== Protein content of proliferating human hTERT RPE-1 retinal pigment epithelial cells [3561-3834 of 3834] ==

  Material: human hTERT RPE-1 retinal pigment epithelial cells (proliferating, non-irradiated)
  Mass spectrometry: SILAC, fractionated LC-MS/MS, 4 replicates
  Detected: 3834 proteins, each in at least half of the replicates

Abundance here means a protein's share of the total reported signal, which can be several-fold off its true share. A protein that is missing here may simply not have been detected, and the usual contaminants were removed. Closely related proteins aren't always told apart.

  APLP2 — 2.6 ppm
  GTF3C5 — 2.6 ppm, detected in 3 of 4
  C5orf22 — 2.5 ppm, detected in 2 of 4
  COPS7B — 2.5 ppm, detected in 2 of 4
  LIG3 — 2.5 ppm, detected in 2 of 4
  YBX3 — 2.5 ppm
  ABHD14B — 2.5 ppm, detected in 2 of 4
  CLCN3 — 2.5 ppm
  RPF1 — 2.5 ppm, detected in 3 of 4
  HYI — 2.5 ppm
  PPP2R5C — 2.5 ppm, detected in 2 of 4
  RPS15 — 2.5 ppm
  FANCI — 2.5 ppm, detected in 3 of 4
  STX6 — 2.5 ppm
  SPRYD7 — 2.5 ppm, detected in 2 of 4
  RRP8 — 2.5 ppm, detected in 3 of 4
  OTUD7B — 2.4 ppm
  ACSS2 — 2.4 ppm, detected in 3 of 4
  TOR1B — 2.4 ppm, detected in 2 of 4
  FKBP2 — 2.4 ppm, detected in 2 of 4
  GGA3 — 2.4 ppm, detected in 3 of 4
  SLC5A3 — 2.4 ppm, detected in 2 of 4
  POLE4 — 2.4 ppm, detected in 2 of 4
  SKA3 — 2.3 ppm, detected in 2 of 4
  FAM234A — 2.3 ppm, detected in 3 of 4
  RBM19 — 2.3 ppm, detected in 3 of 4
  DHX57 — 2.3 ppm, detected in 2 of 4
  URGCP — 2.3 ppm
  FUCA1 — 2.3 ppm
  SRA1 — 2.3 ppm
  GRAMD2B — 2.3 ppm
  PAK1 — 2.3 ppm, detected in 2 of 4
  EXOG — 2.3 ppm, detected in 3 of 4
  ACAD11 — 2.3 ppm, detected in 3 of 4
  USP13 — 2.3 ppm, detected in 2 of 4
  SSR4 — 2.3 ppm, detected in 3 of 4
  TMED3 — 2.3 ppm, detected in 3 of 4
  SARAF — 2.3 ppm, detected in 2 of 4
  SLC16A2 — 2.3 ppm, detected in 2 of 4
  RECK — 2.3 ppm, detected in 3 of 4
  GALT — 2.3 ppm, detected in 3 of 4
  HNRNPH2 — 2.3 ppm, detected in 2 of 4
  HDDC2 — 2.2 ppm, detected in 2 of 4
  WTAP — 2.2 ppm, detected in 3 of 4
  NUCKS1 — 2.2 ppm, detected in 2 of 4
  KYAT3 — 2.2 ppm, detected in 3 of 4
  UFSP2 — 2.2 ppm, detected in 2 of 4
  SLC9A7 — 2.2 ppm, detected in 3 of 4
  CTSL — 2.2 ppm, detected in 2 of 4
  MSI2 — 2.2 ppm
  NAXD — 2.2 ppm, detected in 3 of 4
  UBE2G2 — 2.2 ppm, detected in 2 of 4
  EIPR1 — 2.2 ppm, detected in 3 of 4
  SCRN3 — 2.2 ppm, detected in 2 of 4
  TAF15 — 2.2 ppm, detected in 2 of 4
  DHRSX — 2.2 ppm, detected in 2 of 4
  UTP11 — 2.2 ppm, detected in 2 of 4
  CASP2 — 2.1 ppm, detected in 2 of 4
  MFGE8 — 2.1 ppm
  ALG11 — 2.1 ppm, detected in 2 of 4
  MON2 — 2.1 ppm, detected in 3 of 4
  CHM/CHML — 2.1 ppm, detected in 3 of 4
  SARM1 — 2.1 ppm, detected in 2 of 4
  CCDC12 — 2.1 ppm, detected in 2 of 4
  CCNY — 2.1 ppm, detected in 3 of 4
  ALDH6A1 — 2.1 ppm, detected in 3 of 4
  PSD3 — 2.1 ppm
  WDR13 — 2.1 ppm, detected in 3 of 4
  SCAMP3 — 2.1 ppm, detected in 2 of 4
  CIAO3 — 2.1 ppm, detected in 2 of 4
  RAB3A — 2.1 ppm, detected in 2 of 4
  TIMM50 — 2.1 ppm
  FN3KRP — 2.1 ppm, detected in 2 of 4
  MTMR12 — 2.1 ppm, detected in 3 of 4
  MRPS23 — 2.1 ppm, detected in 2 of 4
  LTV1 — 2 ppm, detected in 2 of 4
  TBRG4 — 2 ppm, detected in 2 of 4
  MPHOSPH8 — 2 ppm, detected in 3 of 4
  FAM120B — 2 ppm
  ZWINT — 2 ppm, detected in 2 of 4
  TPRG1L — 2 ppm, detected in 2 of 4
  CTNNA2 — 2 ppm, detected in 2 of 4
  COL4A1 — 2 ppm
  FNBP1 — 2 ppm, detected in 2 of 4
  NKAP — 2 ppm, detected in 2 of 4
  COL18A1 — 1.9 ppm, detected in 3 of 4
  PTBP3 — 1.9 ppm, detected in 2 of 4
  VANGL1 — 1.9 ppm, detected in 2 of 4
  MED18 — 1.9 ppm, detected in 2 of 4
  SIRT5 — 1.9 ppm, detected in 3 of 4
  PLCD3 — 1.9 ppm, detected in 3 of 4
  OXA1L — 1.9 ppm, detected in 2 of 4
  PSMB10 — 1.9 ppm, detected in 2 of 4
  SEC61A1 — 1.9 ppm
  DHX37 — 1.9 ppm, detected in 2 of 4
  DGKB — 1.9 ppm, detected in 2 of 4
  SNX30 — 1.9 ppm, detected in 3 of 4
  POSTN — 1.9 ppm, detected in 2 of 4
  TRIM22 — 1.9 ppm, detected in 3 of 4
  USP4 — 1.8 ppm, detected in 3 of 4
  RBMS1 — 1.8 ppm
  EPG5 — 1.8 ppm, detected in 3 of 4
  GOLGA1 — 1.8 ppm
  COMMD5 — 1.8 ppm, detected in 2 of 4
  MTR — 1.8 ppm, detected in 3 of 4
  CASP6 — 1.8 ppm, detected in 2 of 4
  TAB2 — 1.8 ppm, detected in 2 of 4
  NDC1 — 1.8 ppm, detected in 2 of 4
  POLR2E — 1.8 ppm, detected in 3 of 4
  PAM — 1.8 ppm, detected in 3 of 4
  CAMSAP1 — 1.8 ppm, detected in 3 of 4
  CSNK1D/CSNK1E — 1.8 ppm, detected in 2 of 4
  ZZEF1 — 1.8 ppm
  TOMM40 — 1.8 ppm, detected in 2 of 4
  ANO6 — 1.8 ppm, detected in 2 of 4
  XRCC4 — 1.8 ppm, detected in 3 of 4
  PPP3CC — 1.8 ppm, detected in 3 of 4
  SNX18 — 1.8 ppm
  STX10 — 1.7 ppm, detected in 2 of 4
  BCAS2 — 1.7 ppm, detected in 2 of 4
  PGP — 1.7 ppm, detected in 3 of 4
  THOC6 — 1.7 ppm, detected in 2 of 4
  TRAPPC8 — 1.7 ppm, detected in 2 of 4
  GNB4 — 1.7 ppm, detected in 3 of 4
  TMTC3 — 1.7 ppm, detected in 3 of 4
  ARSA — 1.7 ppm
  THTPA — 1.7 ppm, detected in 2 of 4
  ALKBH5 — 1.7 ppm, detected in 2 of 4
  ZNF346 — 1.7 ppm, detected in 2 of 4
  PPP1CC — 1.7 ppm, detected in 2 of 4
  PATL1 — 1.7 ppm, detected in 2 of 4
  ASF1B — 1.7 ppm, detected in 2 of 4
  PEA15 — 1.7 ppm, detected in 2 of 4
  ABCD1 — 1.6 ppm, detected in 3 of 4
  HEG1 — 1.6 ppm, detected in 3 of 4
  ARHGAP24 — 1.6 ppm, detected in 3 of 4
  IFITM3/IFITM1/IFITM2 — 1.6 ppm, detected in 2 of 4
  ZC3HC1 — 1.6 ppm, detected in 2 of 4
  NCAPG2 — 1.6 ppm, detected in 2 of 4
  DAXX — 1.6 ppm, detected in 2 of 4
  LYSMD2 — 1.6 ppm, detected in 2 of 4
  CHAF1A — 1.6 ppm, detected in 2 of 4
  LMOD1 — 1.6 ppm, detected in 3 of 4
  ITSN1 — 1.6 ppm, detected in 2 of 4
  PEAK1 — 1.6 ppm, detected in 2 of 4
  TBCEL — 1.6 ppm, detected in 2 of 4
  RSU1 — 1.6 ppm, detected in 3 of 4
  LAMTOR2 — 1.5 ppm, detected in 3 of 4
  ATAD3B — 1.5 ppm, detected in 2 of 4
  TAPBP — 1.5 ppm, detected in 2 of 4
  KDM3B — 1.5 ppm, detected in 2 of 4
  LTBP2 — 1.5 ppm
  TRIM26 — 1.5 ppm, detected in 2 of 4
  NECTIN2 — 1.5 ppm, detected in 2 of 4
  PHF6 — 1.5 ppm, detected in 2 of 4
  SLC4A1AP — 1.5 ppm, detected in 2 of 4
  SOS1/SOS2 — 1.5 ppm, detected in 2 of 4
  CRELD1 — 1.4 ppm, detected in 3 of 4
  NR2C2AP — 1.4 ppm, detected in 2 of 4
  MAGI1 — 1.4 ppm, detected in 3 of 4
  ADAMTS12 — 1.4 ppm
  NUDT16 — 1.4 ppm, detected in 2 of 4
  UBFD1 — 1.4 ppm, detected in 3 of 4
  AK5 — 1.4 ppm, detected in 2 of 4
  ALDH5A1 — 1.4 ppm, detected in 3 of 4
  PHF10 — 1.4 ppm, detected in 2 of 4
  PARP14 — 1.4 ppm, detected in 2 of 4
  QTRT2 — 1.3 ppm, detected in 2 of 4
  B4GALT1 — 1.3 ppm, detected in 2 of 4
  HS1BP3 — 1.3 ppm, detected in 2 of 4
  PHF14 — 1.3 ppm, detected in 3 of 4
  MME — 1.3 ppm, detected in 2 of 4
  KLHDC4 — 1.3 ppm, detected in 2 of 4
  UBR2 — 1.3 ppm, detected in 2 of 4
  MTCL1/MTCL3 — 1.3 ppm, detected in 2 of 4
  COX6B1 — 1.3 ppm, detected in 2 of 4
  DNAH1 — 1.3 ppm, detected in 2 of 4
  GEMIN6 — 1.3 ppm, detected in 2 of 4
  LPCAT1 — 1.3 ppm, detected in 2 of 4
  COL8A1 — 1.2 ppm, detected in 2 of 4
  LRWD1 — 1.2 ppm, detected in 2 of 4
  TRAPPC12 — 1.2 ppm, detected in 2 of 4
  CEP170B — 1.2 ppm, detected in 3 of 4
  YJU2 — 1.2 ppm, detected in 2 of 4
  SRR — 1.2 ppm, detected in 2 of 4
  YIF1B — 1.2 ppm, detected in 2 of 4
  PCK2/PCK1 — 1.2 ppm, detected in 2 of 4
  TSC22D4 — 1.2 ppm, detected in 2 of 4
  BAG4 — 1.2 ppm, detected in 2 of 4
  KRAS — 1.2 ppm, detected in 2 of 4
  CIP2A — 1.2 ppm, detected in 2 of 4
  ZNF143 — 1.2 ppm, detected in 2 of 4
  MLH1 — 1.2 ppm, detected in 2 of 4
  PHC2 — 1.2 ppm, detected in 2 of 4
  PUDP — 1.2 ppm, detected in 2 of 4
  THSD4 — 1.2 ppm, detected in 3 of 4
  TTC39C — 1.2 ppm, detected in 2 of 4
  FNBP4 — 1.2 ppm, detected in 2 of 4
  AK6 — 1.2 ppm, detected in 2 of 4
  MTCL2 — 1.1 ppm, detected in 2 of 4
  PPIC — 1.1 ppm, detected in 2 of 4
  COA3 — 1.1 ppm, detected in 2 of 4
  CDC37L1 — 1.1 ppm, detected in 2 of 4
  WDR75 — 1.1 ppm, detected in 2 of 4
  IFIT2 — 1.1 ppm, detected in 3 of 4
  PPP6R2 — 1.1 ppm, detected in 2 of 4
  ZC3H11A — 1.1 ppm, detected in 2 of 4
  NVL — 1.1 ppm, detected in 2 of 4
  SRFBP1 — 1.1 ppm, detected in 2 of 4
  CCDC51 — 1.1 ppm, detected in 2 of 4
  TSC2 — 1.1 ppm, detected in 2 of 4
  CDH13 — 1.1 ppm, detected in 3 of 4
  TERB1 — 1.1 ppm, detected in 2 of 4
  CRBN — 1.1 ppm, detected in 2 of 4
  FILIP1L — 1 ppm
  SPNS1 — 1 ppm, detected in 2 of 4
  GM2A — 1 ppm, detected in 3 of 4
  PRKAB1 — 1 ppm, detected in 2 of 4
  UTP4 — 1 ppm, detected in 2 of 4
  TBCK — 1 ppm, detected in 2 of 4
  FBXL15 — 1 ppm, detected in 2 of 4
  METTL3 — 0.99 ppm, detected in 2 of 4
  TOX3/TOX/TOX4 — 0.99 ppm, detected in 2 of 4
  NUBP2 — 0.99 ppm, detected in 2 of 4
  FOXC2/FOXS1 — 0.99 ppm, detected in 2 of 4
  CXADR — 0.98 ppm, detected in 2 of 4
  YIF1A — 0.97 ppm, detected in 3 of 4
  RRAS2 — 0.95 ppm, detected in 2 of 4
  FCHSD1 — 0.95 ppm, detected in 3 of 4
  CLN5 — 0.94 ppm, detected in 2 of 4
  SPTLC2 — 0.92 ppm, detected in 2 of 4
  SCOC — 0.91 ppm, detected in 2 of 4
  WASL — 0.89 ppm, detected in 2 of 4
  ATP6V0A2 — 0.88 ppm, detected in 2 of 4
  REEP5 — 0.87 ppm, detected in 3 of 4
  CRYAB — 0.87 ppm, detected in 3 of 4
  ANGPTL4 — 0.86 ppm, detected in 3 of 4
  GCDH — 0.85 ppm, detected in 2 of 4
  GALNS — 0.85 ppm, detected in 2 of 4
  SHKBP1 — 0.84 ppm, detected in 2 of 4
  PRNP — 0.82 ppm, detected in 2 of 4
  GNG12 — 0.8 ppm, detected in 3 of 4
  RNF213 — 0.76 ppm, detected in 2 of 4
  TPBG — 0.76 ppm, detected in 2 of 4
  COL5A2 — 0.76 ppm, detected in 2 of 4
  GOSR2 — 0.74 ppm, detected in 2 of 4
  ABHD16A — 0.69 ppm, detected in 2 of 4
  AHCYL2 — 0.65 ppm, detected in 2 of 4
  SCFD2 — 0.64 ppm, detected in 2 of 4
  CCDC92 — 0.63 ppm, detected in 2 of 4
  OXSM — 0.6 ppm, detected in 2 of 4
  AASS — 0.6 ppm, detected in 2 of 4
  RNF123 — 0.6 ppm, detected in 2 of 4
  DPP4 — 0.56 ppm, detected in 3 of 4
  KCTD5 — 0.56 ppm, detected in 2 of 4
  SGTB — 0.55 ppm, detected in 2 of 4
  NECAP2 — 0.54 ppm, detected in 2 of 4
  SLC35F6 — 0.53 ppm, detected in 2 of 4
  PAAF1 — 0.53 ppm, detected in 2 of 4
  IGFBP3 — 0.5 ppm, detected in 2 of 4
  CCDC191 — 0.49 ppm, detected in 2 of 4
  ACOX3 — 0.48 ppm, detected in 2 of 4
  ANKRD26 — 0.41 ppm, detected in 2 of 4
  COMMD1 — 0.35 ppm, detected in 2 of 4
  RDH10 — 0.34 ppm, detected in 2 of 4
  AGO1/AGO2 — 0.33 ppm, detected in 2 of 4
  PDLIM3 — 0.32 ppm, detected in 2 of 4
  IDUA — 0.29 ppm, detected in 2 of 4
  STX16 — 0.29 ppm, detected in 2 of 4
  TMEM263 — 0.29 ppm, detected in 2 of 4
  CLU — 0.28 ppm, detected in 2 of 4
  KCTD4 — 0.21 ppm, detected in 2 of 4
  COL6A1 — 0.21 ppm, detected in 2 of 4
  BACE2 — 0.036 ppm, detected in 2 of 4